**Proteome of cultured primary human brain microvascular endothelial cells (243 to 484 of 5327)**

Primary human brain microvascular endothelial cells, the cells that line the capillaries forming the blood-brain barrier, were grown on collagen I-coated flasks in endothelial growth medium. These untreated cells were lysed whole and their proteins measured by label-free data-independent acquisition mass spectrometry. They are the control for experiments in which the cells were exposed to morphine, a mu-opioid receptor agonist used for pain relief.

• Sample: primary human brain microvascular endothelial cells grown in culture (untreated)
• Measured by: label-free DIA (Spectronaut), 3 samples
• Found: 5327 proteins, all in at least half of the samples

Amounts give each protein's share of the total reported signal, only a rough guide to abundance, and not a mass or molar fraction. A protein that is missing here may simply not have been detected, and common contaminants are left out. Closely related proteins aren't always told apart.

| gene | accession | description | share (%) |
| --- | --- | --- | --- |
| LRPPRC | P42704 | Leucine-rich PPR motif-containing protein, mitochondrial | 0.072 |
| ARPC4 | P59998 | Actin-related protein 2/3 complex subunit 4 | 0.072 |
| RTN4 | Q9NQC3 | Reticulon-4 | 0.071 |
| KPNB1 | Q14974 | Importin subunit beta-1 | 0.071 |
| IDH1 | O75874 | Isocitrate dehydrogenase [NADP] cytoplasmic | 0.07 |
| MTHFD1 | P11586 | C-1-tetrahydrofolate synthase, cytoplasmic | 0.07 |
| HNRNPA3 | P51991 | Heterogeneous nuclear ribonucleoprotein A3 | 0.069 |
| RPL7A | P62424 | Large ribosomal subunit protein eL8 | 0.069 |
| CAVIN2 | O95810 | Caveolae-associated protein 2 | 0.069 |
| MAP4 | P27816 | Microtubule-associated protein 4 | 0.069 |
| PSMD2 | Q13200 | 26S proteasome non-ATPase regulatory subunit 2 | 0.069 |
| S100A10 | P60903 | Protein S100-A10 | 0.068 |
| RPL11 | P62913 | Large ribosomal subunit protein uL5 | 0.068 |
| RPL8 | P62917 | Large ribosomal subunit protein uL2 | 0.067 |
| PEBP1 | P30086 | Phosphatidylethanolamine-binding protein 1 | 0.067 |
| H1-3 | P16402 | Histone H1.3 | 0.067 |
| CTSB | P07858 | Cathepsin B | 0.067 |
| EIF3A | Q14152 | Eukaryotic translation initiation factor 3 subunit A | 0.067 |
| ATIC | P31939 | Bifunctional purine biosynthesis protein ATIC | 0.066 |
| CCT6A | P40227 | T-complex protein 1 subunit zeta | 0.066 |
| ARCN1 | P48444 | Coatomer subunit delta | 0.066 |
| FERMT3 | Q86UX7 | Fermitin family homolog 3 | 0.066 |
| VARS1 | P26640 | Valine--tRNA ligase | 0.066 |
| EHD4 | Q9H223 | EH domain-containing protein 4 | 0.066 |
| RPL4 | P36578 | Large ribosomal subunit protein uL4 | 0.065 |
| CAD | P27708 | Multifunctional protein CAD | 0.065 |
| ESYT1 | Q9BSJ8 | Extended synaptotagmin-1 | 0.065 |
| GNB2 | P62879 | Guanine nucleotide-binding protein G(I)/G(S)/G(T) subunit beta-2 | 0.065 |
| YWHAG | P61981 | 14-3-3 protein gamma | 0.065 |
| STOM | P27105 | Stomatin | 0.065 |
| RPS21 | P63220 | Small ribosomal subunit protein eS21 | 0.064 |
| CAV1 | Q03135 | Caveolin-1 | 0.064 |
| FN1 | P02751 | Fibronectin | 0.064 |
| CAPN1 | P07384 | Calpain-1 catalytic subunit | 0.063 |
| HK1 | P19367 | Hexokinase-1 | 0.063 |
| RCN1 | Q15293 | Reticulocalbin-1 | 0.063 |
| RPL31 | P62899 | Large ribosomal subunit protein eL31 | 0.063 |
| AKAP12 | Q02952 | A-kinase anchor protein 12 | 0.063 |
| SLC25A3 | Q00325 | Solute carrier family 25 member 3 | 0.062 |
| EHD2 | Q9NZN4 | EH domain-containing protein 2 | 0.062 |
| TXNRD1 | Q16881 | Thioredoxin reductase 1, cytoplasmic | 0.062 |
| SYNCRIP | O60506 | Heterogeneous nuclear ribonucleoprotein Q | 0.062 |
| PTGES3 | Q15185 | Prostaglandin E synthase 3 | 0.062 |
| CS | O75390 | Citrate synthase, mitochondrial | 0.062 |
| SLC25A4 | P12235 | ADP/ATP translocase 1 | 0.061 |
| RPL14 | P50914 | Large ribosomal subunit protein eL14 | 0.061 |
| GOT2 | P00505 | Aspartate aminotransferase, mitochondrial | 0.06 |
| HSPH1 | Q92598 | Heat shock protein 105 kDa | 0.06 |
| RPL22 | P35268 | Large ribosomal subunit protein eL22 | 0.059 |
| ALDH1A1 | P00352 | Aldehyde dehydrogenase 1A1 | 0.058 |
| ARF1 | P84077 | ADP-ribosylation factor 1 | 0.058 |
| RPN2 | P04844 | Dolichyl-diphosphooligosaccharide--protein glycosyltransferase subunit 2 | 0.058 |
| POTEJ | P0CG39 | POTE ankyrin domain family member J | 0.058 |
| YWHAB | P31946 | 14-3-3 protein beta/alpha | 0.057 |
| PRXL2A | Q9BRX8 | Peroxiredoxin-like 2A | 0.056 |
| RPL23 | P62829 | Large ribosomal subunit protein uL14 | 0.056 |
| LAMP1 | P11279 | Lysosome-associated membrane glycoprotein 1 | 0.056 |
| ARPC2 | O15144 | Actin-related protein 2/3 complex subunit 2 | 0.056 |
| MAP1B | P46821 | Microtubule-associated protein 1B | 0.055 |
| SEC31A | O94979 | Protein transport protein Sec31A | 0.055 |
| PSMD3 | O43242 | 26S proteasome non-ATPase regulatory subunit 3 | 0.055 |
| PSMC2 | P35998 | 26S proteasome regulatory subunit 7 | 0.055 |
| PA2G4 | Q9UQ80 | Proliferation-associated protein 2G4 | 0.055 |
| TRIM28 | Q13263 | Transcription intermediary factor 1-beta | 0.054 |
| PSMD11 | O00231 | 26S proteasome non-ATPase regulatory subunit 11 | 0.054 |
| CAND1 | Q86VP6 | Cullin-associated NEDD8-dissociated protein 1 | 0.054 |
| CALU | O43852 | Calumenin | 0.054 |
| RPL13A | P40429 | Large ribosomal subunit protein uL13 | 0.053 |
| RPS28 | P62857 | Small ribosomal subunit protein eS28 | 0.053 |
| LAMB1 | P07942 | Laminin subunit beta-1 | 0.053 |
| PLOD1 | Q02809 | Procollagen-lysine,2-oxoglutarate 5-dioxygenase 1 | 0.053 |
| MDH1 | P40925 | Malate dehydrogenase, cytoplasmic | 0.053 |
| ARHGDIA | P52565 | Rho GDP-dissociation inhibitor 1 | 0.053 |
| AKR1B1 | P15121 | Aldo-keto reductase family 1 member B1 | 0.053 |
| RPL6 | Q02878 | Large ribosomal subunit protein eL6 | 0.052 |
| RAB1B | Q9H0U4 | Ras-related protein Rab-1B | 0.052 |
| SRSF3 | P84103 | Serine/arginine-rich splicing factor 3 | 0.052 |
| IMPDH2 | P12268 | Inosine-5'-monophosphate dehydrogenase 2 | 0.052 |
| NAMPT | P43490 | Nicotinamide phosphoribosyltransferase | 0.052 |
| GPI | P06744 | Glucose-6-phosphate isomerase | 0.052 |
| RPLP1 | P05386 | Large ribosomal subunit protein P1 | 0.052 |
| SERPINB9 | P50453 | Serpin B9 | 0.052 |
| H1-5 | P16401 | Histone H1.5 | 0.051 |
| GNAI2 | P04899 | Guanine nucleotide-binding protein G(i) subunit alpha-2 | 0.051 |
| EIF2S3 | P41091 | Eukaryotic translation initiation factor 2 subunit 3 | 0.051 |
| DDX1 | Q92499 | ATP-dependent RNA helicase DDX1 | 0.051 |
| OGDH | Q02218 | 2-oxoglutarate dehydrogenase complex component E1 | 0.051 |
| EEF1B2 | P24534 | Elongation factor 1-beta | 0.051 |
| CTNND1 | O60716 | Catenin delta-1 | 0.051 |
| MATR3 | P43243 | Matrin-3 | 0.05 |
| DBN1 | Q16643 | Drebrin | 0.05 |
| DDB1 | Q16531 | DNA damage-binding protein 1 | 0.05 |
| RARS1 | P54136 | Arginine--tRNA ligase, cytoplasmic | 0.05 |
| RPS12 | P25398 | Small ribosomal subunit protein eS12 | 0.05 |
| CAPZA2 | P47755 | F-actin-capping protein subunit alpha-2 | 0.05 |
| GLUD1 | P00367 | Glutamate dehydrogenase 1, mitochondrial | 0.05 |
| AHCY | P23526 | Adenosylhomocysteinase | 0.049 |
| ANXA4 | P09525 | Annexin A4 | 0.049 |
| PPP2R1A | P30153 | Serine/threonine-protein phosphatase 2A 65 kDa regulatory subunit A alpha isoform | 0.049 |
| CTSD | P07339 | Cathepsin D | 0.049 |
| MDN1 | Q9NU22 | Midasin | 0.049 |
| SET | Q01105 | Protein SET | 0.049 |
| UBE2N | P61088 | Ubiquitin-conjugating enzyme E2 N | 0.049 |
| PRDX4 | Q13162 | Peroxiredoxin-4 | 0.049 |
| LAP3 | P28838 | Cytosol aminopeptidase | 0.049 |
| DARS1 | P14868 | Aspartate--tRNA ligase, cytoplasmic | 0.048 |
| YWHAQ | P27348 | 14-3-3 protein theta | 0.048 |
| COLGALT1 | Q8NBJ5 | Procollagen galactosyltransferase 1 | 0.048 |
| HNRNPD | Q14103 | Heterogeneous nuclear ribonucleoprotein D0 | 0.048 |
| CAPNS1 | P04632 | Calpain small subunit 1 | 0.048 |
| POLA1 | P09884 | DNA polymerase alpha catalytic subunit | 0.048 |
| PRDX5 | P30044 | Peroxiredoxin-5, mitochondrial | 0.048 |
| SH3BGRL3 | Q9H299 | SH3 domain-binding glutamic acid-rich-like protein 3 | 0.048 |
| DDX17 | Q92841 | Probable ATP-dependent RNA helicase DDX17 | 0.048 |
| CORO1C | Q9ULV4 | Coronin-1C | 0.047 |
| CAPZB | P47756 | F-actin-capping protein subunit beta | 0.047 |
| PAICS | P22234 | Bifunctional phosphoribosylaminoimidazole carboxylase/phosphoribosylaminoimidazole succinocarboxamide synthetase | 0.047 |
| RPS27L | Q71UM5 | Ribosomal protein eS27-like | 0.046 |
| SNRNP200 | O75643 | U5 small nuclear ribonucleoprotein 200 kDa helicase | 0.046 |
| GPX1 | P07203 | Glutathione peroxidase 1 | 0.046 |
| RUVBL2 | Q9Y230 | RuvB-like 2 | 0.046 |
| LRRC59 | Q96AG4 | Leucine-rich repeat-containing protein 59 | 0.046 |
| PXDN | Q92626 | Peroxidasin homolog | 0.046 |
| EIF3C | Q99613 | Eukaryotic translation initiation factor 3 subunit C | 0.046 |
| PSMA7 | O14818 | Proteasome subunit alpha type-7 | 0.045 |
| PRDX3 | P30048 | Thioredoxin-dependent peroxide reductase, mitochondrial | 0.045 |
| COPB1 | P53618 | Coatomer subunit beta | 0.045 |
| GSN | P06396 | Gelsolin | 0.045 |
| IARS1 | P41252 | Isoleucine--tRNA ligase, cytoplasmic | 0.045 |
| ACTR1A | P61163 | Alpha-centractin | 0.045 |
| ITGA2 | P17301 | Integrin alpha-2 | 0.044 |
| CTTN | Q14247 | Src substrate cortactin | 0.044 |
| GARS1 | P41250 | Glycine--tRNA ligase | 0.044 |
| APMAP | Q9HDC9 | Adipocyte plasma membrane-associated protein | 0.044 |
| PLOD3 | O60568 | Multifunctional procollagen lysine hydroxylase and glycosyltransferase LH3 | 0.044 |
| RPS6 | P62753 | Small ribosomal subunit protein eS6 | 0.044 |
| TARS1 | P26639 | Threonine--tRNA ligase 1, cytoplasmic | 0.044 |
| CTNNB1 | P35222 | Catenin beta-1 | 0.044 |
| HSD17B4 | P51659 | Peroxisomal multifunctional enzyme type 2 | 0.044 |
| PPP2CB | P62714 | Serine/threonine-protein phosphatase 2A catalytic subunit beta isoform | 0.044 |
| PTMA | P06454 | Prothymosin alpha | 0.043 |
| FUBP1 | Q96AE4 | Far upstream element-binding protein 1 | 0.043 |
| RAB2A | P61019 | Ras-related protein Rab-2A | 0.043 |
| CYB5R3 | P00387 | NADH-cytochrome b5 reductase 3 | 0.043 |
| ALDH2 | P05091 | Aldehyde dehydrogenase, mitochondrial | 0.043 |
| SHMT2 | P34897 | Serine hydroxymethyltransferase, mitochondrial | 0.043 |
| PSMA1 | P25786 | Proteasome subunit alpha type-1 | 0.043 |
| RPL10 | P27635 | Large ribosomal subunit protein uL16 | 0.043 |
| EIF3E | P60228 | Eukaryotic translation initiation factor 3 subunit E | 0.042 |
| LAMC1 | P11047 | Laminin subunit gamma-1 | 0.042 |
| ENG | P17813 | Endoglin | 0.042 |
| ANXA3 | P12429 | Annexin A3 | 0.042 |
| RPL38 | P63173 | Large ribosomal subunit protein eL38 | 0.042 |
| IDH2 | P48735 | Isocitrate dehydrogenase [NADP], mitochondrial | 0.042 |
| RPL15 | P61313 | Large ribosomal subunit protein eL15 | 0.042 |
| RBMX | P38159 | RNA-binding motif protein, X chromosome | 0.042 |
| PSMA6 | P60900 | Proteasome subunit alpha type-6 | 0.042 |
| KIF5B | P33176 | Kinesin-1 heavy chain | 0.042 |
| HHIP | Q96QV1 | Hedgehog-interacting protein | 0.042 |
| NPEPPS | P55786 | Puromycin-sensitive aminopeptidase | 0.042 |
| EIF3B | P55884 | Eukaryotic translation initiation factor 3 subunit B | 0.042 |
| ADSS2 | P30520 | Adenylosuccinate synthetase isozyme 2 | 0.041 |
| ATP6V1A | P38606 | V-type proton ATPase catalytic subunit A | 0.041 |
| PSMC1 | P62191 | 26S proteasome regulatory subunit 4 | 0.041 |
| MT2A | P02795 | Metallothionein-2 | 0.041 |
| PRKCSH | P14314 | Glucosidase 2 subunit beta | 0.041 |
| PRPF8 | Q6P2Q9 | Pre-mRNA-processing-splicing factor 8 | 0.041 |
| CLIC4 | Q9Y696 | Chloride intracellular channel protein 4 | 0.041 |
| DYSF | O75923 | Dysferlin | 0.041 |
| ATP5PO | P48047 | ATP synthase peripheral stalk subunit OSCP, mitochondrial | 0.041 |
| DHX15 | O43143 | ATP-dependent RNA helicase DHX15 | 0.041 |
| RAP1B | P61224 | Ras-related protein Rap-1b | 0.041 |
| EIF4G1 | Q04637 | Eukaryotic translation initiation factor 4 gamma 1 | 0.04 |
| PSMA4 | P25789 | Proteasome subunit alpha type-4 | 0.04 |
| PSMD1 | Q99460 | 26S proteasome non-ATPase regulatory subunit 1 | 0.04 |
| QARS1 | P47897 | Glutamine--tRNA ligase | 0.04 |
| DPYSL3 | Q14195 | Dihydropyrimidinase-related protein 3 | 0.04 |
| EIF2S1 | P05198 | Eukaryotic translation initiation factor 2 subunit 1 | 0.04 |
| SWAP70 | Q9UH65 | Switch-associated protein 70 | 0.04 |
| HARS1 | P12081 | Histidine--tRNA ligase, cytoplasmic | 0.04 |
| LMNB2 | Q03252 | Lamin-B2 | 0.04 |
| LMAN2 | Q12907 | Vesicular integral-membrane protein VIP36 | 0.04 |
| RPL36 | Q9Y3U8 | Large ribosomal subunit protein eL36 | 0.04 |
| PLIN3 | O60664 | Perilipin-3 | 0.04 |
| VPS35 | Q96QK1 | Vacuolar protein sorting-associated protein 35 | 0.04 |
| SF3B3 | Q15393 | Splicing factor 3B subunit 3 | 0.04 |
| WARS1 | P23381 | Tryptophan--tRNA ligase, cytoplasmic | 0.039 |
| RPS26 | P62854 | Small ribosomal subunit protein eS26 | 0.039 |
| RPL18 | Q07020 | Large ribosomal subunit protein eL18 | 0.039 |
| PCNA | P12004 | Proliferating cell nuclear antigen | 0.039 |
| SNRPD3 | P62318 | Small nuclear ribonucleoprotein Sm D3 | 0.039 |
| MMRN1 | Q13201 | Multimerin-1 | 0.039 |
| G3BP1 | Q13283 | Ras GTPase-activating protein-binding protein 1 | 0.039 |
| ARPC1B | O15143 | Actin-related protein 2/3 complex subunit 1B | 0.039 |
| USP5 | P45974 | Ubiquitin carboxyl-terminal hydrolase 5 | 0.039 |
| SARS1 | P49591 | Serine--tRNA ligase, cytoplasmic | 0.038 |
| ALDOC | P09972 | Fructose-bisphosphate aldolase C | 0.038 |
| PDLIM5 | Q96HC4 | PDZ and LIM domain protein 5 | 0.038 |
| ATP5MG | O75964 | ATP synthase F(0) complex subunit g, mitochondrial | 0.038 |
| CALD1 | Q05682 | Caldesmon | 0.038 |
| SEC23A | Q15436 | Protein transport protein Sec23A | 0.038 |
| GLO1 | Q04760 | Lactoylglutathione lyase | 0.037 |
| PSMB1 | P20618 | Proteasome subunit beta type-1 | 0.037 |
| AK4 | P27144 | Adenylate kinase 4, mitochondrial | 0.037 |
| DCTN1 | Q14203 | Dynactin subunit 1 | 0.037 |
| ENO2 | P09104 | Gamma-enolase | 0.037 |
| LMNB1 | P20700 | Lamin-B1 | 0.037 |
| UGGT1 | Q9NYU2 | UDP-glucose:glycoprotein glucosyltransferase 1 | 0.037 |
| SF3B1 | O75533 | Splicing factor 3B subunit 1 | 0.037 |
| NAP1L4 | Q99733 | Nucleosome assembly protein 1-like 4 | 0.037 |
| TMPO | _YGVNPGPIVGTTR_.2 |  | 0.037 |
| CRIP2 | P52943 | Cysteine-rich protein 2 | 0.037 |
| STT3A | P46977 | Dolichyl-diphosphooligosaccharide--protein glycosyltransferase subunit STT3A | 0.037 |
| MT-CO2 | P00403 | Cytochrome c oxidase subunit 2 | 0.037 |
| GCN1 | Q92616 | Stalled ribosome sensor GCN1 | 0.037 |
| PSMC4 | P43686 | 26S proteasome regulatory subunit 6B | 0.037 |
| NQO1 | P15559 | NAD(P)H dehydrogenase [quinone] 1 | 0.036 |
| HNRNPF | P52597 | Heterogeneous nuclear ribonucleoprotein F | 0.036 |
| HLA-A | P04439 | HLA class I histocompatibility antigen, A alpha chain | 0.036 |
| GART | P22102 | Trifunctional purine biosynthetic protein adenosine-3 | 0.036 |
| RPS17 | P08708 | Small ribosomal subunit protein eS17 | 0.036 |
| GBE1 | Q04446 | 1,4-alpha-glucan-branching enzyme | 0.036 |
| RPL18A | Q02543 | Large ribosomal subunit protein eL20 | 0.036 |
| RASIP1 | Q5U651 | Ras-interacting protein 1 | 0.036 |
| RAB19 | A4D1S5 | Ras-related protein Rab-19 | 0.036 |
| MARCKS | P29966 | Myristoylated alanine-rich C-kinase substrate | 0.035 |
| CSTB | P04080 | Cystatin-B | 0.035 |
| HMOX1 | P09601 | Heme oxygenase 1 | 0.035 |
| CYFIP1 | Q7L576 | Cytoplasmic FMR1-interacting protein 1 | 0.035 |
| ERP29 | P30040 | Endoplasmic reticulum resident protein 29 | 0.035 |
| PRMT5 | O14744 | Protein arginine N-methyltransferase 5 | 0.035 |
| DCTN2 | Q13561 | Dynactin subunit 2 | 0.035 |
| STAT1 | P42224 | Signal transducer and activator of transcription 1-alpha/beta | 0.035 |
| PYGB | P11216 | Glycogen phosphorylase, brain form | 0.035 |
| CDC42 | P60953 | Cell division control protein 42 homolog | 0.035 |
| PEPD | P12955 | Xaa-Pro dipeptidase | 0.035 |
| PRMT1 | Q99873 | Protein arginine N-methyltransferase 1 | 0.035 |
| SNRPD2 | P62316 | Small nuclear ribonucleoprotein Sm D2 | 0.035 |
| ERP44 | Q9BS26 | Endoplasmic reticulum resident protein 44 | 0.035 |
| AP2B1 | P63010 | AP-2 complex subunit beta | 0.034 |
| DAD1 | P61803 | Dolichyl-diphosphooligosaccharide--protein glycosyltransferase subunit DAD1 | 0.034 |
| RUVBL1 | Q9Y265 | RuvB-like 1 | 0.034 |